== SUMF2, Inactive C-alpha-formylglycine-generating enzyme 2, Homo sapiens [Q8NBJ7] (entries 1 to 230 of 920) ==

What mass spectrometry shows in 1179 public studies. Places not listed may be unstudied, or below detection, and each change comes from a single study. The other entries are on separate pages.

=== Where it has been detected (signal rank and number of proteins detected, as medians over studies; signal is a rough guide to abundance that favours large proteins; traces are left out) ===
decidua  no. 200 of 1900 (1 study)
coronary artery smooth muscle cells  no. 280 of 3600 (2 studies, 260 to 290)
NUGC-4 cells  no. 270 of 2300 (1 study)
LP-1 cells  no. 560 of 8100 (1 study)
NCI-H660 cells  no. 620 of 9500 (1 study)
articular chondrocytes  no. 590 of 7200 (1 study)
iPSC-derived endothelial cells  no. 620 of 6700 (1 study)
MD55A3 cells  no. 720 of 7700 (1 study)
kidney tubules  no. 590 of 5000 (1 study)
spleen  no. 500 of 3200 (1 study)
choroid plexus organoids  no. 750 of 6300 (1 study)
colon cancer cells  no. 780 of 6100 (1 study)
jejunal enteroids  no. 820 of 6700 (1 study)
MDA-MB-468 cells  no. 790 of 6200 (4 studies, 600 to 1300)
intestine  no. 490 of 2400 (2 studies, 270 to 720)
placenta  no. 400 of 1600 (3 studies, 270 to 1600)
HMy2.C1R cells  no. 920 of 7700 (1 study)
melanoma tumor  no. 550 of 2700 (1 study)
epithelial cells  no. 570 of 2900 (1 study)
BT-20 cells  no. 830 of 6000 (2 studies, 160 to 1500)
jejunal enterocytes  no. 850 of 6200 (1 study)
TT cells  no. 980 of 8100 (1 study)
CHLA-266 cells  no. 570 of 2700 (1 study)
cultured adipocytes  no. 870 of 6000 (1 study)
cholangiocytes  no. 1000 of 7500 (1 study)
temporal artery  no. 760 of 4200 (1 study)
HCC1937 cells  no. 760 of 4100 (1 study)
bone marrow mesenchymal stromal cells  no. 830 of 4800 (2 studies, 620 to 1000)
HCC827 cells  no. 810 of 4500 (2 studies, 300 to 1300)
honeycomb cyst airway  no. 730 of 3500 (1 study)
chorionic villus  no. 320 of 680 (1 study)
prostate cancer organoids  no. 1000 of 7100 (1 study)
small airway  no. 650 of 2600 (1 study)
T47D cells  no. 820 of 4300 (8 studies, middle half 510 to 1100)
lung airway cells  no. 490 of 1500 (1 study)
NCH82 cells  no. 650 of 2600 (1 study)
carotid artery  no. 600 of 2200 (1 study)
occipital artery  no. 840 of 4200 (1 study)
jejunal mucosa  no. 1000 of 6400 (1 study)
prostate tumor orthograft (Homo sapiens with Mus musculus)  no. 710 of 3000 (1 study)
BeWo b30 cells  no. 830 of 4000 (1 study)
skin tumor  no. 1100 of 6500 (1 study)
MelJuSo cells  no. 940 of 5000 (2 studies, 600 to 1300)
pericytes (Homo sapiens with Severe acute respiratory syndrome coronavirus 2)  no. 1100 of 6500 (1 study)
thyroid gland  no. 860 of 4100 (2 studies, 830 to 900)
iPSC-derived astrocytes  no. 1100 of 6800 (4 studies, 800 to 1700)
MDA-MB-415 cells  no. 860 of 4000 (1 study)
glioblastoma cells  no. 1100 of 6400 (5 studies, 980 to 2000)
NLF cells  no. 820 of 3600 (1 study)
aortic smooth muscle cells  no. 1000 of 5300 (1 study)
left ventricle myocardium  no. 730 of 2800 (1 study)
glioblastoma stem cells  no. 750 of 2900 (2 studies, 710 to 790)
BT-474 cells  no. 1100 of 5800 (4 studies, 850 to 1700)
vitreous humor  no. 350 of 640 (1 study)
BEAS-2B cells  no. 1000 of 5100 (2 studies, 730 to 1300)
dermis  no. 700 of 2500 (2 studies, 430 to 980)
AMO-1 cells  no. 1000 of 5300 (1 study)
synovial fibroblasts  no. 910 of 4100 (2 studies, 730 to 1100)
HCT-15 cells  no. 1100 of 5900 (2 studies, 550 to 1600)
HK-2 cells  no. 970 of 4600 (2 studies, 710 to 1200)
OPM-2 cells  no. 1300 of 8100 (1 study)
mitral valve  no. 780 of 3000 (1 study)
granulosa cells  no. 910 of 4000 (4 studies, 460 to 2400)
pancreatic β-like cell spheroids  no. 700 of 2400 (1 study)
fibroblasts  no. 1200 of 6800 (5 studies, 770 to 3100)
KGN cells  no. 930 of 4100 (3 studies, 750 to 1600)
IGROV1 cells  no. 1000 of 5200 (1 study)
internal thoracic artery endothelial cells  no. 800 of 3000 (1 study)
SK-BR-3 cells  no. 1100 of 5600 (3 studies, 180 to 1200)
pericytes (Homo sapiens with Human immunodeficiency virus 1 with Severe acute respiratory syndrome coronavirus 2)  no. 1200 of 6500 (1 study)
RERF-LC-KJ cells  no. 850 of 3300 (1 study)
H1975 cells  no. 820 of 3000 (1 study)
endothelial colony forming cells  no. 1400 of 8300 (1 study)
EGI-1 cells  no. 1200 of 5800 (1 study)
ACH-3P cells  no. 770 of 2600 (1 study)
hESC-derived organoids  no. 1300 of 7200 (1 study)
OV231 cells  no. 1300 of 7200 (1 study)
epithelium overlying fibroblastic foci  no. 770 of 2500 (1 study)
lung microvascular endothelial cells  no. 1000 of 4600 (1 study)
OMM2.3 cells  no. 890 of 3300 (1 study)
A375R cells  no. 1200 of 5600 (1 study)
Kasumi-1 cells  no. 1100 of 5000 (2 studies, 760 to 1500)
SK-MEL-28 cells  no. 1300 of 7000 (2 studies, 950 to 1700)
OMM2.5 cells  no. 910 of 3400 (1 study)
enteroids  no. 1300 of 6300 (1 study)
MM.1S cells  no. 1200 of 5600 (8 studies, middle half 1000 to 1500)
OE19 cells  no. 900 of 3200 (1 study)
RPMI-8226 cells  no. 1100 of 4900 (3 studies, 900 to 1200)
podocytes  no. 780 of 2400 (1 study)
tumor-associated macrophages  no. 1100 of 4700 (2 studies, 480 to 1700)
IMR-90 cells  no. 1400 of 7500 (1 study)
RD cells  no. 1400 of 7700 (2 studies, 1200 to 1600)
PEO1 cells  no. 1300 of 6300 (1 study)
SK-MEL-2 cells  no. 1300 of 6600 (1 study)
thyroid  no. 710 of 1900 (3 studies, 250 to 1100)
22Rv1 cells  no. 1200 of 5100 (8 studies, middle half 710 to 1900)
bone marrow stromal stem cells  no. 990 of 3700 (1 study)
BT-549 cells  no. 1200 of 5900 (4 studies, 590 to 2500)
monocyte-derived macrophages  no. 1200 of 5000 (8 studies, middle half 1100 to 1300)
tear fluid  no. 850 of 2700 (6 studies, 470 to 1600)
U251 cells  no. 1200 of 5400 (3 studies, 790 to 2400)
Flp-In 293 cells  no. 1400 of 7700 (1 study)
JJN-3 cells  no. 1500 of 8400 (1 study)
NCI-H292 cells  no. 740 of 2000 (1 study)
HEK293T cells (Homo sapiens with Severe acute respiratory syndrome coronavirus 2)  no. 1200 of 5200 (1 study)
RH36 cells  no. 1100 of 4300 (1 study)
OVCAR-8 cells  no. 1300 of 6000 (3 studies, 290 to 3900)
chorionic villi  no. 560 of 1100 (2 studies, 460 to 660)
EA.hy926 cells  no. 1500 of 7900 (2 studies, 1400 to 1500)
pericytes  no. 1300 of 6500 (1 study)
KMS-34 cells  no. 1100 of 4700 (1 study)
AsPC-1 cells  no. 1100 of 4000 (3 studies, 1000 to 1200)
SK-N-SH cells  no. 960 of 3300 (1 study)
HEK293 Flp-In cells  no. 1500 of 8400 (1 study)
MRC-5 cells  no. 1000 of 3500 (1 study)
HepaRG cells  no. 790 of 2200 (3 studies, 590 to 900)
DKFZ-BT66 cells  no. 1300 of 5700 (1 study)
pancreatic neuroendocrine neoplasm  no. 1400 of 7000 (1 study)
iPSC-derived macrophages  no. 1200 of 5300 (3 studies, 1200 to 3400)
urothelial tumor cells  no. 1000 of 3700 (1 study)
WM239A cells  no. 1500 of 7200 (1 study)
HSMM-C3 cells  no. 1100 of 4100 (1 study)
adrenal gland  no. 1400 of 6300 (3 studies, 930 to 1800)
patient-derived tumoroids  no. 1400 of 6600 (1 study)
skin organoid epidermis  no. 1500 of 7100 (1 study)
astrocytes (Homo sapiens with Severe acute respiratory syndrome coronavirus 2)  no. 1300 of 5600 (1 study)
astrocytes (Homo sapiens with Human immunodeficiency virus 1 with Severe acute respiratory syndrome coronavirus 2)  no. 1300 of 5600 (1 study)
RPE1 cells  no. 1100 of 3800 (4 studies, 580 to 1800)
VL-17A cells  no. 1400 of 6100 (1 study)
MFM223 and MDA-MB-231 cells  no. 1500 of 6900 (1 study)
motor cortex  no. 970 of 3000 (1 study)
skin fibroblasts  no. 1100 of 4100 (7 studies, 740 to 1700)
testis  no. 1100 of 3900 (2 studies)
Hs68 cells  no. 600 of 1200 (1 study)
bone marrow plasma cells  no. 1300 of 4900 (2 studies, 700 to 1800)
primary hepatocytes  no. 1300 of 5400 (2 studies)
subcutaneous adipose tissue  no. 1100 of 3900 (3 studies, 990 to 1500)
prostate cancer cells  no. 1600 of 8400 (2 studies, 1500 to 1800)
HUVEC  no. 1400 of 6300 (6 studies, 260 to 2400)
renal proximal tubular epithelial cells  no. 1600 of 7500 (1 study)
pancreatic cancer cells  no. 1400 of 6300 (3 studies, 1300 to 2300)
PNT1A cells  no. 1300 of 5300 (1 study)
SK-N-SH cells (Homo sapiens with Japanese encephalitis virus)  no. 1000 of 3200 (1 study)
ABC-1 cells  no. 1000 of 3300 (1 study)
U-87 MG cells  no. 1600 of 7400 (3 studies, 1300 to 2600)
BJ-5ta cells  no. 1500 of 6400 (1 study)
mesenchymal stem cells  no. 1300 of 5100 (4 studies, 1000 to 1500)
SK-N-SH cells (Homo sapiens with West Nile virus)  no. 1000 of 3200 (1 study)
brainstem organoids  no. 1000 of 3000 (1 study)
CD8+ T cells  no. 990 of 2900 (1 study)
EBC-1 cells  no. 1300 of 5000 (2 studies, 530 to 2100)
Tig120 fibroblasts  no. 1100 of 3500 (1 study)
acute myeloid leukemia cells  no. 1200 of 4300 (1 study)
SCC-25 cells  no. 1100 of 3300 (1 study)
stratum corneum  no. 1100 of 3500 (1 study)
cultured cancer cells  no. 1700 of 8300 (1 study)
liver metastasis  no. 1600 of 7000 (1 study)
dermal fibroblasts  no. 1400 of 5300 (10 studies, middle half 900 to 1800)
leukemic stem/progenitor cells  no. 1700 of 7800 (1 study)
CD4+ T cells  no. 1600 of 7700 (2 studies, 1300 to 2000)
ERα-CALUX cells  no. 1300 of 4700 (1 study)
DAOY cells  no. 1400 of 5900 (2 studies, 1100 to 1800)
hTERT RPE-1 cells  no. 1600 of 7100 (3 studies, 1200 to 3200)
Calu-3 cells  no. 1600 of 7400 (2 studies, 1400 to 1800)
pancreatic islets  no. 1300 of 4700 (3 studies, 890 to 1400)
bone marrow mesenchymal stem cells  no. 1400 of 5500 (2 studies, 660 to 2100)
hepatic stellate cells  no. 1500 of 6400 (1 study)
cartilage chondrocytes  no. 1100 of 3100 (1 study)
A431 cells  no. 1500 of 6200 (4 studies, 610 to 2600)
myoblasts  no. 980 of 2700 (2 studies, 890 to 1100)
ovarian tumor  no. 1600 of 7300 (3 studies, 1300 to 1800)
cardiac endothelial cells  no. 1800 of 8400 (1 study)
DKFZ-BT40 cells  no. 1400 of 5600 (1 study)
lung endothelial cells  no. 1800 of 8500 (1 study)
Calu-3 cells (Homo sapiens with Severe acute respiratory syndrome coronavirus 2)  no. 1700 of 7400 (4 studies, 840 to 2700)
myoblasts (Homo sapiens with Zika virus)  no. 1100 of 3300 (1 study)
renal proximal tubular epithelial cells (Homo sapiens with BK polyomavirus)  no. 1700 of 7500 (1 study)
thoracic aorta  no. 1600 of 6800 (1 study)
nasal mucosa  no. 1200 of 4000 (1 study)
LS180 cells  no. 2000 of 11000 (1 study)
Huh7 cells  no. 1700 of 7200 (11 studies, middle half 1200 to 2000)
SK-MEL-239 cells  no. 1300 of 4700 (1 study)
Hep3B2.1-7 cells  no. 1600 of 6600 (1 study)
LNCaP cells  no. 1500 of 6000 (7 studies, 960 to 2500)
3D intestinal model  no. 640 of 1100 (1 study)
vertebra bone marrow  no. 1500 of 5400 (1 study)
Ewing sarcoma cells  no. 1700 of 7300 (1 study)
endothelial cells  no. 1000 of 2700 (2 studies, 620 to 1400)
liver endothelial cells  no. 1800 of 8400 (1 study)
THP-1 macrophages (Homo sapiens with Vaccinia virus)  no. 1700 of 7200 (1 study)
MDA-MB-231 cells  no. 1300 of 4500 (35 studies, middle half 1000 to 1900)
HMEC-1 cells  no. 1200 of 3300 (1 study)
glioma stem cells  no. 1700 of 7000 (3 studies, 1200 to 1700)
A431/CCKBR cells  no. 1200 of 3500 (1 study)
bladder cancer cell lines  no. 1400 of 4900 (1 study)
NB4 cells  no. 1400 of 4900 (2 studies, 1100 to 1700)
cardiac fibroblasts  no. 1100 of 3200 (2 studies, 960 to 1300)
coronary artery endothelial cells  no. 1300 of 3900 (4 studies, 770 to 1600)
THP-1 macrophages  no. 1400 of 4800 (9 studies, middle half 1300 to 1900)
ME-1 cells  no. 1500 of 5800 (1 study)
SQ20B cells  no. 1100 of 3200 (1 study)
OV81.2 cells  no. 1700 of 7200 (1 study)
kidney endothelial cells  no. 1900 of 8500 (1 study)
olfactory neuroepithelial cells  no. 1100 of 2900 (1 study)
bile duct  no. 1400 of 4600 (1 study)
THP-1 cells (Homo sapiens with Mycobacterium marinum)  no. 1100 of 3100 (1 study)
blood outgrowth endothelial cells  no. 1900 of 8300 (1 study)
low-grade serous ovarian carcinoma cell lines  no. 1500 of 5500 (1 study)
brain endothelial cells  no. 1900 of 8500 (1 study)
valve interstitial cells  no. 1800 of 7600 (1 study)
head and neck squamous cell carcinoma tumor  no. 2000 of 9200 (1 study)
MCF10A cells  no. 1500 of 5600 (9 studies, middle half 1300 to 2000)
exocrine pancreas  no. 1600 of 5800 (2 studies)
intermediate monocytes  no. 1300 of 4100 (1 study)
UPMM2 cells  no. 1100 of 3000 (1 study)
CD4+ CAR-T cells  no. 1500 of 5100 (1 study)
iPSC-derived midbrain dopaminergic neurons  no. 1700 of 6800 (2 studies, 890 to 2500)
pancreatic stroma  no. 1500 of 5300 (1 study)
LPS141 cells  no. 1700 of 6600 (1 study)
myospheres  no. 1000 of 2500 (1 study)
hTERT-BJ-5ta fibroblasts  no. 1000 of 2300 (1 study)
A375 cells  no. 1600 of 5800 (15 studies, middle half 1300 to 1900)
Jurkat cells  no. 1700 of 6500 (14 studies, middle half 1500 to 2300)
Huh7 cells (Homo sapiens with Severe acute respiratory syndrome coronavirus 2)  no. 1600 of 5900 (2 studies, 1100 to 2100)
stem cell-derived islets  no. 1400 of 4700 (1 study)
neural stem cells  no. 1900 of 8400 (2 studies, 1400 to 2400)
AC16 cells  no. 1700 of 6500 (2 studies, 1400 to 1900)
HCA2 fibroblasts  no. 920 of 2000 (1 study)
GAMG cells  no. 1700 of 7000 (2 studies, 1200 to 2300)
cancer-associated fibroblasts  no. 1700 of 6700 (2 studies)